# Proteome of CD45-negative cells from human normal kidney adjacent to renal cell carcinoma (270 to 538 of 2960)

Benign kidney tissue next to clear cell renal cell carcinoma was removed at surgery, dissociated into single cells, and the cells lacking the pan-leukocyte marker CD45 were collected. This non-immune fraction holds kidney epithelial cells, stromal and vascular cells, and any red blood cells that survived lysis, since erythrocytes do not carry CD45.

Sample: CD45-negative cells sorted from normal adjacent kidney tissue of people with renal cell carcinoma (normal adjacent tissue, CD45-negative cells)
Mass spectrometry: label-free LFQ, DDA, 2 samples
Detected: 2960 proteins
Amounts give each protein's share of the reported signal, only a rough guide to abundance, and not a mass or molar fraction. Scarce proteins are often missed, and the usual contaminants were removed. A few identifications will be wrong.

PARK7 (Parkinson disease protein 7): 0.067%; ACTR3 (Actin-related protein 3): 0.066%; RAN (GTP-binding nuclear protein Ran): 0.066%; CPVL (Probable serine carboxypeptidase CPVL): 0.066%; TF (Serotransferrin): 0.066%; NUMA1 (Nuclear mitotic apparatus protein 1): 0.065%; NDUFA9 (NADH dehydrogenase [ubiquinone] 1 alpha subcomplex subunit 9, mitochondrial): 0.065%; DBT (Lipoamide acyltransferase component of branched-chain alpha-keto acid dehydrogenase complex, mitochondrial): 0.065%; HSD11B2 (11-beta-hydroxysteroid dehydrogenase type 2): 0.064%; CSRP1 (Cysteine and glycine-rich protein 1): 0.064%; LONP1 (Lon protease homolog, mitochondrial): 0.064%; DEFA3 (Neutrophil defensin 3): 0.064%; NIPSNAP2 (Protein NipSnap homolog 2): 0.064%; AK3 (GTP:AMP phosphotransferase AK3, mitochondrial): 0.064%; GDI2 (Rab GDP dissociation inhibitor beta): 0.064%; ECHDC3 (Enoyl-CoA hydratase domain-containing protein 3, mitochondrial): 0.063%; NONO (Non-POU domain-containing octamer-binding protein): 0.063%; TRIM28 (Transcription intermediary factor 1-beta): 0.063%; ECI2 (Enoyl-CoA delta isomerase 2): 0.063%; NDUFS2 (NADH dehydrogenase [ubiquinone] iron-sulfur protein 2, mitochondrial): 0.063%; RTN4 (Reticulon-4): 0.062%; HP1BP3 (Heterochromatin protein 1-binding protein 3): 0.062%; ISOC2 (Isochorismatase domain-containing protein 2): 0.061%; ECI1 (Enoyl-CoA delta isomerase 1, mitochondrial): 0.061%; ARPC1B (Actin-related protein 2/3 complex subunit 1B): 0.061%.
VDAC2 (Non-selective voltage-gated ion channel VDAC2): 0.061%; SEPTIN2 (Septin-2): 0.061%; COX5B (Cytochrome c oxidase subunit 5B, mitochondrial): 0.061%; ABHD10 (Palmitoyl-protein thioesterase ABHD10, mitochondrial): 0.06%; MACROH2A1 (Core histone macro-H2A.1): 0.06%; ATP1B1 (Sodium/potassium-transporting ATPase subunit beta-1): 0.06%; CBR1 (Carbonyl reductase [NADPH] 1): 0.059%; UQCRH (Cytochrome b-c1 complex subunit 6, mitochondrial): 0.059%; SERPINA1 (Alpha-1-antitrypsin): 0.059%; RPLP0/RPLP0P6 (Large ribosomal subunit protein uL10): 0.058%; LPP (Lipoma-preferred partner): 0.058%; SCIN (Scinderin): 0.057%; HMGN2/HMGN3 (Non-histone chromosomal protein HMG-17): 0.057%; ARPC2 (Actin-related protein 2/3 complex subunit 2): 0.057%; WARS1 (Tryptophan--tRNA ligase, cytoplasmic): 0.056%; CHCHD3 (MICOS complex subunit MIC19): 0.056%; ACADS (Short-chain specific acyl-CoA dehydrogenase, mitochondrial): 0.056%; GPX3 (Glutathione peroxidase 3): 0.056%; CAP1 (Adenylyl cyclase-associated protein 1): 0.056%; YWHAG (14-3-3 protein gamma): 0.056%; HSDL2 (Hydroxysteroid dehydrogenase-like protein 2): 0.056%; HMGCL (Hydroxymethylglutaryl-CoA lyase, mitochondrial): 0.055%; ANK3 (Ankyrin-3): 0.055%; DDX17 (Probable ATP-dependent RNA helicase DDX17): 0.055%; LGALS1 (Galectin-1): 0.055%.
HOGA1 (4-hydroxy-2-oxoglutarate aldolase, mitochondrial): 0.055%; S100A9 (Protein S100-A9): 0.055%; AP2B1 (AP-2 complex subunit beta): 0.055%; NDUFA5 (NADH dehydrogenase [ubiquinone] 1 alpha subcomplex subunit 5): 0.054%; S100A11 (Protein S100-A11): 0.054%; RPLP2 (Large ribosomal subunit protein P2): 0.054%; SEPTIN9 (Septin-9): 0.054%; ILF3 (Interleukin enhancer-binding factor 3): 0.054%; LIMA1 (LIM domain and actin-binding protein 1): 0.054%; MCCC1 (Methylcrotonoyl-CoA carboxylase subunit alpha, mitochondrial): 0.054%; PPP1CB (Serine/threonine-protein phosphatase PP1-beta catalytic subunit): 0.053%; CAPZB (F-actin-capping protein subunit beta): 0.053%; DMGDH (Dimethylglycine dehydrogenase, mitochondrial): 0.053%; UQCRB (Cytochrome b-c1 complex subunit 7): 0.053%; BHMT (Betaine--homocysteine S-methyltransferase 1): 0.053%; DHRS4 (Dehydrogenase/reductase SDR family member 4): 0.053%; LAMB1 (Laminin subunit beta-1): 0.053%; H2AZ2/H2AZ1 (Histone H2A.V): 0.053%; NDUFB9 (NADH dehydrogenase [ubiquinone] 1 beta subcomplex subunit 9): 0.052%; SCP2 (Sterol carrier protein 2): 0.052%; CLIC4 (Chloride intracellular channel protein 4): 0.052%; GSTK1 (Glutathione S-transferase kappa 1): 0.052%; GOT2 (Aspartate aminotransferase, mitochondrial): 0.052%; TINAG (Tubulointerstitial nephritis antigen): 0.052%, seen in 1 of 2; SRSF7 (Serine/arginine-rich splicing factor 7): 0.052%.
VAT1 (Synaptic vesicle membrane protein VAT-1 homolog): 0.051%; C3 (Complement C3): 0.051%; DDX39B (Spliceosome RNA helicase DDX39B): 0.051%; HINT2 (Adenosine 5'-monophosphoramidase HINT2): 0.051%; CAVIN2 (Caveolae-associated protein 2): 0.051%; SEPTIN7 (Septin-7): 0.051%; ATP5F1D (ATP synthase F(1) complex subunit delta, mitochondrial): 0.051%; HNRNPUL2 (Heterogeneous nuclear ribonucleoprotein U-like protein 2): 0.051%; SFXN1 (Sideroflexin-1): 0.051%; LDHD (Probable D-lactate dehydrogenase, mitochondrial): 0.05%; CTNNB1 (Catenin beta-1): 0.05%; CLIC1 (Chloride intracellular channel protein 1): 0.05%; CANX (Calnexin): 0.05%; ANPEP (Aminopeptidase N): 0.05%; ATP6V1E1 (V-type proton ATPase subunit E 1): 0.05%; LAP3 (Cytosol aminopeptidase): 0.049%; PLS3 (Plastin-3): 0.049%; CD59 (CD59 glycoprotein): 0.049%; ACTR2 (Actin-related protein 2): 0.049%; RPS3 (Small ribosomal subunit protein uS3): 0.048%; MAOA (Amine oxidase [flavin-containing] A): 0.048%; ACOX1 (Peroxisomal acyl-coenzyme A oxidase 1): 0.048%; FECH (Ferrochelatase, mitochondrial): 0.048%; SRSF1 (Serine/arginine-rich splicing factor 1): 0.048%; NDUFS6 (NADH dehydrogenase [ubiquinone] iron-sulfur protein 6, mitochondrial): 0.048%.
STOML2 (Stomatin-like protein 2, mitochondrial): 0.048%; CKB (Creatine kinase B-type): 0.047%; S100A8 (Protein S100-A8): 0.047%; TXN (Thioredoxin): 0.047%; RPS3A (Small ribosomal subunit protein eS1): 0.047%; NDUFA8 (NADH dehydrogenase [ubiquinone] 1 alpha subcomplex subunit 8): 0.047%; TNS1 (Tensin-1): 0.046%; NDUFV2 (NADH dehydrogenase [ubiquinone] flavoprotein 2, mitochondrial): 0.046%; CYB5R3 (NADH-cytochrome b5 reductase 3): 0.046%; IDH3A (Isocitrate dehydrogenase [NAD] subunit alpha, mitochondrial): 0.046%; TGM2 (Protein-glutamine gamma-glutamyltransferase 2): 0.045%; YWHAH (14-3-3 protein eta): 0.045%; PIGR (Polymeric immunoglobulin receptor): 0.045%; MYO6 (Unconventional myosin-VI): 0.045%; MT1X/MT2A/MT1G (Metallothionein-1X): 0.044%; DDX1 (ATP-dependent RNA helicase DDX1): 0.044%; MAP4 (Microtubule-associated protein 4): 0.044%; ATP5PB (ATP synthase peripheral stalk subunit b, mitochondrial): 0.044%; BPHL (Serine hydrolase BPHL): 0.044%; NDUFB10 (NADH dehydrogenase [ubiquinone] 1 beta subcomplex subunit 10): 0.043%; HK1 (Hexokinase-1): 0.043%; RACK1 (Small ribosomal subunit protein RACK1): 0.043%; CTSB (Cathepsin B): 0.043%; YWHAQ (14-3-3 protein theta): 0.043%; ADH5 (Alcohol dehydrogenase class-3): 0.043%.
COX6A1 (Cytochrome c oxidase subunit 6A1, mitochondrial): 0.043%; APOA1 (Apolipoprotein A-I): 0.043%; FAHD1 (Oxaloacetate tautomerase FAHD1, mitochondrial): 0.043%; SEPTIN11 (Septin-11): 0.043%; EHD2 (EH domain-containing protein 2): 0.042%; TXNDC5 (Thioredoxin domain-containing protein 5): 0.042%; GSR (Glutathione reductase, mitochondrial): 0.042%; HNRNPH3 (Heterogeneous nuclear ribonucleoprotein H3): 0.042%; MT-CO2 (Cytochrome c oxidase subunit 2): 0.042%; AP2A2 (AP-2 complex subunit alpha-2): 0.042%; NES (Nestin): 0.042%; CNN1 (Calponin-1): 0.042%; HYOU1 (Hypoxia up-regulated protein 1): 0.042%; SHMT2 (Serine hydroxymethyltransferase, mitochondrial): 0.042%; RPL30 (Large ribosomal subunit protein eL30): 0.041%; BANF1 (Barrier-to-autointegration factor): 0.041%; SPTBN2 (Spectrin beta chain, non-erythrocytic 2): 0.041%; HDGF (Hepatoma-derived growth factor): 0.041%; EPB41L1 (Band 4.1-like protein 1): 0.041%; ASAH1 (Acid ceramidase): 0.041%; TALDO1 (Transaldolase): 0.041%; CLTA (Clathrin light chain A): 0.041%; ALDH1L1 (Cytosolic 10-formyltetrahydrofolate dehydrogenase): 0.04%; HAO2 (2-Hydroxyacid oxidase 2): 0.04%; NME2/NME2P1 (Nucleoside diphosphate kinase B): 0.04%.
TRAP1 (Heat shock protein 75 kDa, mitochondrial): 0.04%; EPHX1 (Epoxide hydrolase 1): 0.039%; SERPINH1 (Serpin H1): 0.039%; NNT (NAD(P) transhydrogenase, mitochondrial): 0.039%; PARP1 (Poly [ADP-ribose] polymerase 1): 0.039%; NDUFA7 (NADH dehydrogenase [ubiquinone] 1 alpha subcomplex subunit 7): 0.039%; KHDRBS1 (KH domain-containing, RNA-binding, signal transduction-associated protein 1): 0.039%; HLA-A (HLA class I histocompatibility antigen, A alpha chain): 0.039%; PFKM (ATP-dependent 6-phosphofructokinase, muscle type): 0.039%; GNB1 (Guanine nucleotide-binding protein G(I)/G(S)/G(T) subunit beta-1): 0.039%; GNAI2 (Guanine nucleotide-binding protein G(i) subunit alpha-2): 0.038%; APOA4 (Apolipoprotein A-IV): 0.038%; COPA (Coatomer subunit alpha): 0.038%; PDZK1/PDZK1P1 (Na(+)/H(+) exchange regulatory cofactor NHE-RF3): 0.038%; HBD (Hemoglobin subunit delta): 0.038%, seen in 1 of 2; NIPSNAP3A (Protein NipSnap homolog 3A): 0.038%; CAPG (Macrophage-capping protein): 0.038%; AGXT2 (Alanine--glyoxylate aminotransferase 2, mitochondrial): 0.037%; NPC2 (NPC intracellular cholesterol transporter 2): 0.037%; ATP6V1G1 (V-type proton ATPase subunit G 1): 0.037%; TRA2B (Transformer-2 protein homolog beta): 0.037%; NDUFA12 (NADH dehydrogenase [ubiquinone] 1 alpha subcomplex subunit 12): 0.037%; ATP6V1H (V-type proton ATPase subunit H): 0.037%; AKR1B1 (Aldo-keto reductase family 1 member B1): 0.037%; HNRNPH2 (Heterogeneous nuclear ribonucleoprotein H2): 0.037%.
ERP29 (Endoplasmic reticulum resident protein 29): 0.037%; RPS4X (Small ribosomal subunit protein eS4, X isoform): 0.037%; GGH (Gamma-glutamyl hydrolase): 0.037%; PRPF19 (Pre-mRNA-processing factor 19): 0.036%; TPM3 (Tropomyosin alpha-3 chain): 0.036%; RAB11B/RAB11A (Ras-related protein Rab-11B): 0.036%; SF3B1 (Splicing factor 3B subunit 1): 0.036%; ERP44 (Endoplasmic reticulum resident protein 44): 0.036%; RTCB (RNA-splicing ligase RtcB homolog): 0.036%; SET/SETSIP (Protein SET): 0.036%; ALDH5A1 (Succinate-semialdehyde dehydrogenase, mitochondrial): 0.036%; MME (Neprilysin): 0.036%; UGGT1 (UDP-glucose:glycoprotein glucosyltransferase 1): 0.036%; PPP2R1A (Serine/threonine-protein phosphatase 2A 65 kDa regulatory subunit A alpha isoform): 0.035%; ATP6V1B1 (V-type proton ATPase subunit B, kidney isoform): 0.035%; TTR (Transthyretin): 0.035%; CAPZA1 (F-actin-capping protein subunit alpha-1): 0.035%; ATP5PD (ATP synthase peripheral stalk subunit d, mitochondrial): 0.035%; COX4I1 (Cytochrome c oxidase subunit 4 isoform 1, mitochondrial): 0.035%; SORBS2 (Sorbin and SH3 domain-containing protein 2): 0.035%; CAPNS1 (Calpain small subunit 1): 0.034%; ARPC4 (Actin-related protein 2/3 complex subunit 4): 0.034%; EEF1G (Elongation factor 1-gamma): 0.034%; COX7A2 (Cytochrome c oxidase subunit 7A2, mitochondrial): 0.034%; RNH1 (Ribonuclease inhibitor): 0.034%.
MTARC2 (Mitochondrial amidoxime reducing component 2): 0.034%; PPIF (Peptidyl-prolyl cis-trans isomerase F, mitochondrial): 0.034%; PML (Protein PML): 0.034%; SSBP1 (Single-stranded DNA-binding protein, mitochondrial): 0.034%; IGHG2 (Immunoglobulin heavy constant gamma 2): 0.034%; TPP1 (Tripeptidyl-peptidase 1): 0.034%; FBP1 (Fructose-1,6-bisphosphatase 1): 0.034%; EFTUD2 (116 kDa U5 small nuclear ribonucleoprotein component): 0.034%; SLC25A3 (Solute carrier family 25 member 3): 0.034%; MIF (Macrophage migration inhibitory factor): 0.033%; EEF1D (Elongation factor 1-delta): 0.033%; NID2 (Nidogen-2): 0.033%; DDAH1 (N(G),N(G)-dimethylarginine dimethylaminohydrolase 1): 0.033%; C1QBP (Complement component 1 Q subcomponent-binding protein, mitochondrial): 0.033%; GSTM3 (Glutathione S-transferase Mu 3): 0.033%; S100A10 (Protein S100-A10): 0.033%; RALY (RNA-binding protein Raly): 0.033%; RCN1 (Reticulocalbin-1): 0.033%; C11orf54 (Ester hydrolase C11orf54): 0.033%; RPL12 (Large ribosomal subunit protein uL11): 0.033%; OPA1 (Dynamin-like GTPase OPA1, mitochondrial): 0.032%; LAMP1 (Lysosome-associated membrane glycoprotein 1): 0.032%; PTGR1 (Prostaglandin reductase 1): 0.032%; BBOX1 (Gamma-butyrobetaine dioxygenase): 0.032%; AMBP (Protein AMBP): 0.032%.
IARS2 (Isoleucine--tRNA ligase, mitochondrial): 0.032%; BCKDHA (2-oxoisovalerate dehydrogenase subunit alpha, mitochondrial): 0.032%; SLC25A5 (ADP/ATP translocase 2): 0.032%; GOT1 (Aspartate aminotransferase, cytoplasmic): 0.032%; DLAT (Dihydrolipoyllysine-residue acetyltransferase component of pyruvate dehydrogenase complex, mitochondrial): 0.032%; GSTO1 (Glutathione S-transferase omega-1): 0.032%; RAB1B (Ras-related protein Rab-1B): 0.032%; NHERF2 (Na(+)/H(+) exchange regulatory cofactor NHE-RF2): 0.031%; ARF1/ARF3 (ADP-ribosylation factor 1): 0.031%; CISD1 (CDGSH iron-sulfur domain-containing protein 1): 0.031%; NDUFS8 (NADH dehydrogenase [ubiquinone] iron-sulfur protein 8, mitochondrial): 0.031%; LACTB2 (Endoribonuclease LACTB2): 0.031%; CMBL (Carboxymethylenebutenolidase homolog): 0.031%; ERLIN2 (Erlin-2): 0.031%; CNN3 (Calponin-3): 0.031%; TUBA1C (Tubulin alpha-1C chain): 0.031%; CAV1 (Caveolin-1): 0.031%; EPRS1 (Bifunctional glutamate/proline--tRNA ligase): 0.031%; ANXA11 (Annexin A11): 0.031%; CLPB (Mitochondrial disaggregase): 0.031%; MACROD1 (ADP-ribose glycohydrolase MACROD1): 0.031%; EIF5A/EIF5AL1/EIF5A2 (Eukaryotic translation initiation factor 5A-1): 0.031%; NDUFS5 (NADH dehydrogenase [ubiquinone] iron-sulfur protein 5): 0.031%; SHMT1 (Serine hydroxymethyltransferase, cytosolic): 0.031%; ERH (Enhancer of rudimentary homolog): 0.031%.
RPSA (Small ribosomal subunit protein uS2): 0.031%; ITGB1 (Integrin beta-1): 0.03%; LASP1 (LIM and SH3 domain protein 1): 0.03%; PGD (6-phosphogluconate dehydrogenase, decarboxylating): 0.03%; GPX1 (Glutathione peroxidase 1): 0.03%; AKR1A1 (Aldo-keto reductase family 1 member A1): 0.03%; CA12 (Carbonic anhydrase 12): 0.03%; PFKL (ATP-dependent 6-phosphofructokinase, liver type): 0.03%; GLDC (Glycine dehydrogenase (decarboxylating), mitochondrial): 0.03%; OXCT1 (Succinyl-CoA:3-ketoacid coenzyme A transferase 1, mitochondrial): 0.03%; PRPF8 (Pre-mRNA-processing-splicing factor 8): 0.03%; RAI14 (Ankycorbin): 0.03%; CCT2 (T-complex protein 1 subunit beta): 0.03%; ETHE1 (Persulfide dioxygenase ETHE1, mitochondrial): 0.03%; CYC1 (Cytochrome c1, heme protein, mitochondrial): 0.03%; SND1 (Staphylococcal nuclease domain-containing protein 1): 0.03%; UTRN (Utrophin): 0.03%; KPNB1 (Importin subunit beta-1): 0.029%; ARPC3 (Actin-related protein 2/3 complex subunit 3): 0.029%.